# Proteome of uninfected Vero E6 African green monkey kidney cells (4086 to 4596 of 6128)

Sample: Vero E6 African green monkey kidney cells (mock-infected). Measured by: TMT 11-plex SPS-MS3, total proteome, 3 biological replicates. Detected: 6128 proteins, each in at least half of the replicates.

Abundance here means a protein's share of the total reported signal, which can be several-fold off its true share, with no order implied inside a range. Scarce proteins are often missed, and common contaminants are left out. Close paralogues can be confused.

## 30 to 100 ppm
- A0A0D9QUG7 ATP synthase protein 8
- A0A0D9QZM0 Aladin seven-bladed propeller domain-containing protein
- A0A0D9R3D9 DHR-2 domain-containing protein
- A0A0D9R514 K Homology domain-containing protein
- A0A0D9R7V4 Ig-like domain-containing protein
- A0A0D9R9L1 Uncharacterized protein
- A0A0D9RFZ9 Dynactin subunit 4
- A0A0D9RGK7 Profilin
- A0A0D9RJ65 Hist_deacetyl domain-containing protein
- A0A0D9RPX3 IBB domain-containing protein
- A0A0D9RZQ8 Regulation of nuclear pre-mRNA domain containing 2
- A0A0D9RZY6 POM121 transmembrane nucleoporin C
- A0A0D9S1A2 M-phase phosphoprotein 6
- A0A0D9S374 PID domain-containing protein
- A0A0D9S6T5 GB1/RHD3-type G domain-containing protein
- A0A0D9S913 40S ribosomal protein S27
- A0A0D9S944 Actin-related protein 2/3 complex subunit 3
- A0A0D9S9I7 Cytochrome b-c1 complex subunit 6
- A0A0D9S9U5 Mitochondrial import receptor subunit TOM20 homolog
- A0A0D9SBY5 Brix domain-containing protein
- A0A0D9SC08 Interferon-inducible double-stranded RNA-dependent protein kinase activator A
- A0A0D9SC59 PCI domain-containing protein
- A0A0D9SDX5 WD repeat-containing protein 89
- A0A0D9SE18 Large ribosomal subunit protein uL3
- ABI1 Abl interactor 1
- ABRAXAS1 Abraxas 1, BRCA1 A complex subunit
- ACAA1 Acetyl-CoA acyltransferase 1
- ACP2 Acid phosphatase 2, lysosomal
- ADGRL2 Adhesion G protein-coupled receptor L2
- ADPGK ADP dependent glucokinase
- AFDN Afadin, adherens junction formation factor
- AFF4 AF4/FMR2 family member 4
- AKAP10 A-kinase anchoring protein 10
- AKT2 Non-specific serine/threonine protein kinase
- ALKBH4 AlkB homolog 4, lysine demethylase
- ANAPC16 Anaphase promoting complex subunit 16
- ANKRD54 Ankyrin repeat domain 54
- ANP32E Acidic nuclear phosphoprotein 32 family member E
- APRT Adenine phosphoribosyltransferase
- ARAP1 ArfGAP with RhoGAP domain, ankyrin repeat and PH domain 1
- ARFGAP1 ADP ribosylation factor GTPase activating protein 1
- ARHGEF10 Rho guanine nucleotide exchange factor 10
- ARL6IP6 ADP ribosylation factor like GTPase 6 interacting protein 6
- ASCC3 Activating signal cointegrator 1 complex subunit 3
- ATAD2 ATPase family AAA domain containing 2
- ATAD2B ATPase family AAA domain containing 2B
- ATF7IP Activating transcription factor 7 interacting protein
- ATG4C Cysteine protease
- ATG7 Ubiquitin-like modifier-activating enzyme ATG7
- ATP11A Phospholipid-transporting ATPase
- ATP13A1 Cation-transporting ATPase
- ATP2B4 Calcium-transporting ATPase
- ATP5MPL ATP synthase membrane subunit 6.8PL
- ATP6V0A2 V-type proton ATPase subunit a
- BAG1 BCL2 associated athanogene 1
- BAZ2A Bromodomain adjacent to zinc finger domain 2A
- BCL7B BAF chromatin remodeling complex subunit BCL7B
- BCR BCR activator of RhoGEF and GTPase
- BECN1 Beclin 1
- BLOC1S5 Biogenesis of lysosome-related organelles complex 1 subunit 5
- BMPR2 Receptor protein serine/threonine kinase
- BRD1 Bromodomain containing 1
- BRK1 Protein BRICK1
- BTD Biotinidase
- BUB1B BUB1 N-terminal domain-containing protein
- BUB3 BUB3 mitotic checkpoint protein
- BUD13 BUD13 homolog
- C11orf54 Chromosome 11 open reading frame 54
- C12orf57 Chromosome 12 open reading frame 57
- C19orf25 Chromosome 19 open reading frame 25
- C1D C1D nuclear receptor corepressor
- C1orf122 Chromosome 1 open reading frame 122
- C8orf33 Chromosome 8 open reading frame 33
- C8orf82 Chromosome 8 open reading frame 82
- CACHD1 Cache domain containing 1
- CAPZA2 F-actin-capping protein subunit alpha
- CARNMT1 Carnosine N-methyltransferase 1
- CCNK Cyclin K
- CD3EAP CD3e molecule associated protein
- CD55 CD55 molecule (Cromer blood group)
- CD58 CD58 molecule
- CDH13 Cadherin 13
- CDH2 Cadherin 2
- CDK5RAP1 CDK5 regulatory subunit associated protein 1
- CDKN2C Cyclin dependent kinase inhibitor 2C
- CDR2 Cerebellar degeneration related protein 2
- CDS2 Phosphatidate cytidylyltransferase
- CEBPG CCAAT enhancer binding protein gamma
- CENPK Centromere protein K
- CENPM Centromere protein M
- CENPU Centromere protein U
- CEP131 Centrosomal protein 131
- CFAP36 Cilia and flagella associated protein 36
- CHD2 Chromodomain helicase DNA binding protein 2
- CHERP Calcium homeostasis endoplasmic reticulum protein
- CHKA Choline kinase alpha
- CIAO3 Cytosolic iron-sulfur assembly component 3
- CLEC16A C-type lectin domain containing 16A
- CNNM3 Cyclin and CBS domain divalent metal cation transport mediator 3
- CNNM4 Cyclin and CBS domain divalent metal cation transport mediator 4
- COASY Coenzyme A synthase
- COG1 Component of oligomeric golgi complex 1
- COL4A2 Collagen type IV alpha 2 chain
- COL5A1 Collagen type V alpha 1 chain
- COPS7B COP9 signalosome subunit 7B
- COQ5 2-methoxy-6-polyprenyl-1,4-benzoquinol methylase, mitochondrial
- COX14 Cytochrome c oxidase assembly factor COX14
- COX15 Cytochrome c oxidase assembly homolog COX15
- COX17 Cytochrome c oxidase copper chaperone COX17
- COX20 Cytochrome c oxidase assembly factor COX20
- CRAT Carnitine O-acetyltransferase
- CREBBP CREB binding protein
- CRYL1 Crystallin lambda 1
- CTCF CCCTC-binding factor
- CTSC Cathepsin C
- CYB5R1 NADH-cytochrome b5 reductase
- cytb Cytochrome b
- DAGLB Diacylglycerol lipase beta
- DDX20 DEAD-box helicase 20
- DDX42 DEAD-box helicase 42
- DEGS1 Delta 4-desaturase, sphingolipid 1
- DHRS1 Dehydrogenase/reductase 1
- DHX33 DEAH-box helicase 33
- DNAJB6 DnaJ heat shock protein family (Hsp40) member B6
- DNAJC16 DnaJ heat shock protein family (Hsp40) member C16
- DNAJC3 DnaJ heat shock protein family (Hsp40) member C3
- DNAL1 Dynein axonemal light chain 1
- DNM1 Dynamin 1
- DOHH Deoxyhypusine hydroxylase
- DPY19L1 Dpy-19 like C-mannosyltransferase 1
- DUS3L tRNA-dihydrouridine(47) synthase
- EEF1AKNMT EEF1A lysine and N-terminal methyltransferase
- EFEMP1 EGF containing fibulin extracellular matrix protein 1
- EFR3A EFR3 homolog A
- EIF1B Eukaryotic translation initiation factor 1B
- EIF2B4 Eukaryotic translation initiation factor 2B subunit delta
- EIF4A2 Eukaryotic translation initiation factor 4A2
- ELMOD2 ELMO domain containing 2
- ENDOD1 Endonuclease domain containing 1
- ENGASE Endo-beta-N-acetylglucosaminidase
- ERCC4 ERCC excision repair 4, endonuclease catalytic subunit
- ERI1 Exoribonuclease 1
- ERI3 ERI1 exoribonuclease family member 3
- ESCO2 Establishment of sister chromatid cohesion N-acetyltransferase 2
- EVI5 Ecotropic viral integration site 5
- EXD2 Exonuclease 3'-5' domain containing 2
- EXOSC2 Exosome component 2
- EXOSC5 Exosome component 5
- EXT2 Exostosin glycosyltransferase 2
- EZH1 Enhancer of zeste 1 polycomb repressive complex 2 subunit
- FAH Fumarylacetoacetase
- FAM210B Family with sequence similarity 210 member B
- FAM98B Family with sequence similarity 98 member B
- FARP1 FERM, ARH/RhoGEF and pleckstrin domain protein 1
- FBN1 Fibrillin 1
- FBXO3 F-box protein 3
- FBXO7 F-box protein 7
- FBXO9 F-box protein 9
- FERMT1 Fermitin family member 1
- FHL3 Four and a half LIM domains 3
- FKBPL FKBP prolyl isomerase like
- FSD1 Fibronectin type III and SPRY domain containing 1
- FXN Frataxin
- GAA Glucosidase alpha, acid
- GAK Cyclin G associated kinase
- GALK2 Galactokinase 2
- GAR1 H/ACA ribonucleoprotein complex subunit
- GAS1 Growth arrest specific 1
- GATAD1 GATA zinc finger domain containing 1
- GATM Glycine amidinotransferase
- GCC1 GRIP and coiled-coil domain containing 1
- GCFC2 GC-rich sequence DNA-binding factor 2
- GET4 Guided entry of tail-anchored proteins factor 4
- GGACT Gamma-glutamylamine cyclotransferase
- GGH Folate gamma-glutamyl hydrolase
- GLYR1 Glyoxylate reductase 1 homolog
- GMEB2 Glucocorticoid modulatory element binding protein 2
- GNB1 G protein subunit beta 1
- GOLPH3 Golgi phosphoprotein 3
- GON7 GON7 subunit of KEOPS complex
- GOSR1 Golgi SNAP receptor complex member 1
- GPATCH4 G-patch domain containing 4
- GPD2 Glycerol-3-phosphate dehydrogenase
- GSPT2 G1 to S phase transition 2
- GTF2H1 General transcription factor IIH subunit 1
- HDHD5 Haloacid dehalogenase like hydrolase domain containing 5
- HEATR6 HEAT repeat containing 6
- HECTD4 HECT domain E3 ubiquitin protein ligase 4
- HELB DNA helicase B
- HERC2 HECT and RLD domain containing E3 ubiquitin protein ligase 2
- HIKESHI Heat shock protein nuclear import factor hikeshi
- HIST2H2AB Histone H2A
- HOOK3 Hook microtubule tethering protein 3
- HPS6 Hermansky-Pudlak syndrome 6 protein homolog
- HTT Huntingtin
- HYAL1 Hyaluronidase
- IER5 Immediate early response 5
- IGDCC4 Immunoglobulin superfamily DCC subclass member 4
- IGF2BP1 Insulin like growth factor 2 mRNA binding protein 1
- IGFBP7 Insulin like growth factor binding protein 7
- IMPA2 Inositol-1-monophosphatase
- INTS1 Integrator complex subunit 1
- INTS4 Integrator complex subunit 4
- INTS5 Integrator complex subunit 5
- IRF2BPL Interferon regulatory factor 2 binding protein like
- ISG20L2 Interferon stimulated exonuclease gene 20 like 2
- ISOC2 Isochorismatase domain containing 2
- ITPRID2 ITPR interacting domain containing 2
- JMJD6 Jumonji domain containing 6, arginine demethylase and lysine hydroxylase
- KATNAL1 Multifunctional fusion protein
- KDM4A Lysine-specific demethylase 4A
- KHDC4 KH domain containing 4, pre-mRNA splicing factor
- KHDRBS3 KH RNA binding domain containing, signal transduction associated 3
- KIF16B Kinesin-like protein KIF16B
- KIF3A Kinesin-like protein
- LAMTOR2 Late endosomal/lysosomal adaptor, MAPK and MTOR activator 2
- LAMTOR5 Late endosomal/lysosomal adaptor, MAPK and MTOR activator 5
- LEMD2 LEM domain containing 2
- LIMK1 LIM domain kinase 1
- LMBRD2 LMBR1 domain containing 2
- LMTK2 Lemur tyrosine kinase 2
- LOXL1 Lysyl oxidase like 1
- LPCAT3 Lysophosphatidylcholine acyltransferase 3
- LPCAT4 Lysophosphatidylcholine acyltransferase 4
- LRCH2 Leucine rich repeats and calponin homology domain containing 2
- LSM14B LSM family member 14B
- LYN Tyrosine-protein kinase
- MAGED1 MAGE family member D1
- MAN1B1 alpha-1,2-Mannosidase
- MAN2B1 Alpha-mannosidase
- MAPK12 Mitogen-activated protein kinase
- MARK3 Microtubule affinity regulating kinase 3
- MAVS Mitochondrial antiviral signaling protein
- MBOAT7 Membrane bound O-acyltransferase domain containing 7
- MCCC1 Methylcrotonoyl-CoA carboxylase 1
- MCM3AP Minichromosome maintenance complex component 3 associated protein
- MCUB Mitochondrial calcium uniporter dominant negative beta subunit
- MED25 Mediator complex subunit 25
- MED27 Mediator complex subunit 27
- MED6 Mediator of RNA polymerase II transcription subunit 6
- METTL15 12S rRNA N(4)-cytidine methyltransferase METTL15
- MGLL Monoglyceride lipase
- MGRN1 Mahogunin ring finger 1
- MICAL1 Microtubule associated monooxygenase, calponin and LIM domain containing 1
- MICALL2 MICAL like 2
- MLKL Mixed lineage kinase domain like pseudokinase
- MME Membrane metalloendopeptidase
- MND1 Meiotic nuclear division protein 1 homolog
- MOB3A MOB kinase activator 3A
- MORC2 MORC family CW-type zinc finger 2
- MRGBP MRG domain binding protein
- MRM2 Mitochondrial rRNA methyltransferase 2
- MRPL52 Mitochondrial ribosomal protein L52
- MRPS14 Mitochondrial ribosomal protein S14
- MRPS26 Mitochondrial ribosomal protein S26
- MRPS33 Mitochondrial ribosomal protein S33
- MRPS7 Mitochondrial ribosomal protein S7
- MTCH1 Mitochondrial carrier 1
- MTERF4 Mitochondrial transcription termination factor 4
- MTF2 Metal response element binding transcription factor 2
- MTIF2 Mitochondrial translational initiation factor 2
- MTMR6 Myotubularin related protein 6
- MTRES1 Mitochondrial transcription rescue factor 1
- MYO19 Myosin XIX
- MYO5B Unconventional myosin-Vb
- MZT1 Mitotic spindle organizing protein 1
- N4BP1 NEDD4 binding protein 1
- NAA16 N(alpha)-acetyltransferase 16, NatA auxiliary subunit
- NAGLU N-acetyl-alpha-glucosaminidase
- NAV1 Neuron navigator 1
- NCOR1 Nuclear receptor corepressor 1
- NDUFA11 NADH dehydrogenase [ubiquinone] 1 alpha subcomplex subunit 11
- NDUFAF3 NADH:ubiquinone oxidoreductase complex assembly factor 3
- NDUFB7 NADH:ubiquinone oxidoreductase subunit B7
- NEDD4L NEDD4 like E3 ubiquitin protein ligase
- NF2 Neurofibromin 2
- NFATC2IP Nuclear factor of activated T cells 2 interacting protein
- NFS1 Aminotran_5 domain-containing protein
- NFYC Nuclear transcription factor Y subunit gamma
- NGDN Neuroguidin
- NHP2 Ribonucloprotein
- NHSL3 NHS like 3
- NIPSNAP1 Nipsnap homolog 1
- NKAP NFKB activating protein
- NLRX1 NLR family member X1
- NOSIP Nitric oxide synthase-interacting protein
- NR2C2 Nuclear receptor subfamily 2 group C member 2
- NRF1 Nuclear respiratory factor 1
- NSD2 Nuclear receptor binding SET domain protein 2
- NSL1 NSL1 component of MIS12 kinetochore complex
- NSUN4 NOP2/Sun RNA methyltransferase 4
- NT5DC3 5'-nucleotidase domain containing 3
- NUP107 Nuclear pore complex protein
- NUP35 Nucleoporin NUP53
- NUP43 Nucleoporin 43
- NVL Nuclear VCP like
- ORC5 Origin recognition complex subunit 5
- OSBPL6 Oxysterol-binding protein
- PACSIN3 Protein kinase C and casein kinase substrate in neurons 3
- PAG1 Phosphoprotein membrane anchor with glycosphingolipid microdomains 1
- PARP2 Poly(ADP-ribose) polymerase 2
- PARP4 Poly [ADP-ribose] polymerase
- PARVB Parvin beta
- PAXBP1 PAX3 and PAX7 binding protein 1
- PDCD2L PDCD2_C domain-containing protein
- PDXK Pyridoxal kinase
- PEF1 Penta-EF-hand domain containing 1
- PEX13 Peroxisomal biogenesis factor 13
- PHF10 PHD finger protein 10
- PHKA2 Phosphorylase b kinase regulatory subunit
- PHRF1 PHD and ring finger domains 1
- PI4KB Phosphatidylinositol 4-kinase beta
- PIK3C3 Phosphatidylinositol 3-kinase catalytic subunit type 3
- PIN1 Peptidyl-prolyl cis-trans isomerase
- PITHD1 PITH domain containing 1
- PKN2 Protein kinase N2
- PLA2G4A Phospholipase A2
- PLAUR Plasminogen activator, urokinase receptor
- PMM1 Phosphomannomutase
- PNPO Pyridoxamine 5'-phosphate oxidase
- PODXL Podocalyxin
- POGZ Pogo transposable element derived with ZNF domain
- POLR3A DNA-directed RNA polymerase subunit
- POU2F1 POU domain protein
- PPM1F Protein phosphatase, Mg2+/Mn2+ dependent 1F
- PPOX Protoporphyrinogen oxidase
- PPP1R12C Protein phosphatase 1 regulatory subunit
- PPP1R37 Protein phosphatase 1 regulatory subunit 37
- PPP1R9B Protein phosphatase 1 regulatory subunit 9B
- PQBP1 Polyglutamine binding protein 1
- PRCC Proline rich mitotic checkpoint control factor
- PRKAG2 Protein kinase AMP-activated non-catalytic subunit gamma 2
- PRKAR2B Protein kinase cAMP-dependent type II regulatory subunit beta
- PRNP Major prion protein
- PROCR Protein C receptor
- PRRC1 Proline rich coiled-coil 1
- PSMC3 Proteasome 26S subunit, ATPase 3
- PSMG4 Proteasome assembly chaperone 4
- PTBP3 Polypyrimidine tract binding protein 3
- PTPMT1 Protein tyrosine phosphatase mitochondrial 1
- PTPRG Protein tyrosine phosphatase receptor type G
- PTPRS Protein tyrosine phosphatase receptor type S
- PUM2 Pumilio RNA binding family member 2
- PYURF PIGY upstream reading frame
- R3HDM4 R3H domain containing 4
- RAB21 RAB21, member RAS oncogene family
- RAB43 RAB43, member RAS oncogene family
- RAB5B RAB5B, member RAS oncogene family
- RALGAPB Ral GTPase activating protein non-catalytic beta subunit
- RANBP9 RAN binding protein 9
- RANGRF RAN guanine nucleotide release factor
- RAVER2 Ribonucleoprotein, PTB binding 2
- RBCK1 RANBP2-type and C3HC4-type zinc finger containing 1
- RBFOX2 RNA binding protein fox-1 homolog 2
- RBKS Ribokinase
- RBM12B RNA binding motif protein 12B
- RBM27 RNA-binding protein 27
- RCOR1 REST corepressor 1
- RCOR3 REST corepressor 3
- RDH13 Retinol dehydrogenase 13
- REEP2 Receptor expression-enhancing protein
- REXO4 REX4 homolog, 3'-5' exonuclease
- RGL2 Ral guanine nucleotide dissociation stimulator like 2
- RINT1 RAD50 interactor 1
- RIPK2 Receptor interacting serine/threonine kinase 2
- RNASET2 Ribonuclease T2
- RNF114 Ring finger protein 114
- RNF181 Ring finger protein 181
- RNF185 Ring finger protein 185
- RPIA Ribose 5-phosphate isomerase A
- RPP40 Ribonuclease P/MRP subunit p40
- RPS6KA4 Ribosomal protein S6 kinase
- RRP7A Ribosomal RNA processing 7 homolog A
- RTN4IP1 Reticulon 4 interacting protein 1
- RUFY2 RUN and FYVE domain containing 2
- RWDD3 RWD domain containing 3
- RXRB Retinoid X receptor beta
- S100A3 S100 calcium binding protein A3
- SAMD4B Sterile alpha motif domain containing 4B
- SCAMP3 Secretory carrier-associated membrane protein
- SEC11C Signal peptidase complex catalytic subunit SEC11
- SEC14L1 SEC14 like lipid binding 1
- SEC24B SEC24 homolog B, COPII coat complex component
- SENP3 ULP_PROTEASE domain-containing protein
- SERAC1 Serine active site containing 1
- SETD2 SET domain containing 2, histone lysine methyltransferase
- SGTB Small glutamine rich tetratricopeptide repeat containing beta
- SH3BP1 SH3 domain binding protein 1
- SHOC2 SHOC2 leucine rich repeat scaffold protein
- SIK3 SIK family kinase 3
- SIL1 SIL1 nucleotide exchange factor
- SIN3B SIN3 transcription regulator family member B
- SIPA1L3 Signal induced proliferation associated 1 like 3
- SIRT5 NAD-dependent protein deacylase sirtuin-5, mitochondrial
- SKA3 Spindle and kinetochore associated complex subunit 3
- SLC12A4 Solute carrier family 12 member 4
- SLC20A1 Phosphate transporter
- SLC27A1 Solute carrier family 27 member 1
- SLC33A1 Solute carrier family 33 member 1
- SLC9A1 Sodium/hydrogen exchanger
- SMAD5 Mothers against decapentaplegic homolog
- SMARCAL1 SWI/SNF related, matrix associated, actin dependent regulator of chromatin, subfamily a like 1
- SMG1 SMG1 nonsense mediated mRNA decay associated PI3K related kinase
- SMYD4 SET and MYND domain containing 4
- SNIP1 Smad nuclear interacting protein 1
- SNRPD1 Small nuclear ribonucleoprotein Sm D1
- SNX30 Sorting nexin family member 30
- SPATA20 Spermatogenesis-associated protein 20
- SPCS1 Signal peptidase complex subunit 1
- SPCS2 Signal peptidase complex subunit 2
- SPCS3 Signal peptidase complex subunit 3
- SPECC1L Sperm antigen with calponin homology and coiled-coil domains 1 like
- SQLE Squalene epoxidase
- SRPK1 Protein kinase domain-containing protein
- SRSF6 Serine and arginine rich splicing factor 6
- SSU72 SSU72 homolog, RNA polymerase II CTD phosphatase
- STARD7 StAR related lipid transfer domain containing 7
- STK25 Serine/threonine kinase 25
- STK38L Non-specific serine/threonine protein kinase
- STX10 Syntaxin 10
- STXBP5 Syntaxin binding protein 5
- SUMF1 Sulfatase modifying factor 1
- SUPT4H1 Transcription elongation factor SPT4
- SVIL HP domain-containing protein
- TAGLN3 Transgelin
- TAOK3 TAO kinase 3
- TBC1D10B TBC1 domain family member 10B
- TBC1D17 TBC1 domain family member 17
- TBC1D4 TBC1 domain family member 4
- TEFM Transcription elongation factor, mitochondrial
- TENT2 Terminal nucleotidyltransferase 2
- TFB1M rRNA adenine N(6)-methyltransferase
- TFIP11 Tuftelin-interacting protein 11
- THNSL1 Threonine synthase like 1
- TIGD6 ####Tigger transposable element derived 6
- TIMELESS Timeless circadian regulator
- TIMM17B Mitochondrial import inner membrane translocase subunit TIM17
- TMED2 Transmembrane p24 trafficking protein 2
- TMED5 Transmembrane p24 trafficking protein 5
- TMEM106B Transmembrane protein 106B
- TMEM11 Transmembrane protein 11
- TMEM120A Transmembrane protein 120A
- TMEM131 Transmembrane protein 131
- TMEM184C Transmembrane protein 184C
- TMEM223 Transmembrane protein 223
- TMEM245 Transmembrane protein 245
- TNFAIP3 TNF alpha induced protein 3
- TNPO2 Transportin 2
- TNS2 Tensin 2
- TOPBP1 DNA topoisomerase II binding protein 1
- TPRKB TP53RK binding protein
- TRAPPC2L Trafficking protein particle complex 2 like
- TRIP11 Thyroid hormone receptor interactor 11
- TRIT1 tRNA isopentenyltransferase 1
- TRMT10A tRNA methyltransferase 10A
- TSC22D2 TSC22 domain family member 2
- TSPAN13 Tetraspanin 13
- TSSC4 Tumor suppressing subtransferable candidate 4
- TTC21B Tetratricopeptide repeat domain 21B
- TTI2 TELO2 interacting protein 2
- TTYH3 Protein tweety homolog
- TUBGCP2 Gamma-tubulin complex component
- TUT7 Terminal uridylyl transferase 7
- TXNIP Thioredoxin interacting protein
- TXNL4A Thioredoxin like 4A
- UBE2B Ubiquitin conjugating enzyme E2 B
- UBE2D1 Ubiquitin conjugating enzyme E2 D1
- UBE2G2 Ubiquitin conjugating enzyme E2 G2
- UBE2Z Ubiquitin conjugating enzyme E2 Z
- UCKL1 Uridine-cytidine kinase
- UNC119 Unc-119 lipid binding chaperone
- UNC13B Unc-13 homolog B
- UQCC2 Ubiquinol-cytochrome c reductase complex assembly factor 2
- URB2 URB2 ribosome biogenesis homolog
- URGCP Upregulator of cell proliferation
- USP24 Ubiquitin specific peptidase 24
- USP4 Ubiquitin carboxyl-terminal hydrolase
- UTP25 UTP25 small subunit processor component
- VANGL1 Vang-like protein
- VAT1 Vesicle amine transport 1
- VAV2 Vav guanine nucleotide exchange factor 2
- VKORC1L1 Vitamin K epoxide reductase complex subunit 1 like 1
- VPS41 Vacuolar protein sorting-associated protein 41 homolog
- VTI1B Vesicle transport through interaction with t-SNAREs 1B
- VWA8 von Willebrand factor A domain containing 8
- WAPL WAPL cohesin release factor
- WDR19 WD repeat domain 19
- WDR26 WD repeat domain 26
- WDR3 WD repeat domain 3
- WDR33 WD repeat domain 33
- WDR37 WD repeat domain 37
- WDR73 WD repeat domain 73
- WDR75 WD repeat domain 75
- WIZ WIZ zinc finger
- WRAP53 WD repeat containing antisense to TP53
- WWC1 WW and C2 domain containing 1
- YIPF3 Yip1 domain family member 3
- YIPF4 Protein YIPF
- ZBTB38 Zinc finger and BTB domain containing 38
- ZDHHC13 Palmitoyltransferase
- ZDHHC5 Palmitoyltransferase
- ZDHHC6 Palmitoyltransferase
- ZFAND6 Zinc finger AN1-type containing 6
- ZFYVE1 Zinc finger FYVE-type containing 1
- ZFYVE16 Zinc finger FYVE-type containing 16
- ZHX2 Zinc fingers and homeoboxes 2
- ZKSCAN1 Zinc finger with KRAB and SCAN domains 1
- ZNF207 Zinc finger protein 207
- ZNF346 Zinc finger protein 346
- ZNF384 Zinc finger protein 384
- ZNHIT6 Zinc finger HIT-type containing 6